TJP3 – Tight junction protein 3 in Sus scrofa [A0A286ZIW4]

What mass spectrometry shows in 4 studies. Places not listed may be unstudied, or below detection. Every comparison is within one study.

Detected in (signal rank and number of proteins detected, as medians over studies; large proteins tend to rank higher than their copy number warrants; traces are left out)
- ileum; #1400 of 3300 (1 study)
- cecum; #1600 of 3500 (1 study)
- duodenum; #1800 of 3500 (1 study)
- distal colon; #1800 of 3200 (1 study)
- stomach pylorus; #1700 of 3000 (1 study)
- proximal colon; #2200 of 3500 (1 study)
- pancreatic ductal organoids; #3600 of 8300 (1 study)
- endometrium; #2900 of 5100 (1 study)
- pancreas; #3500 of 6900 (1 study)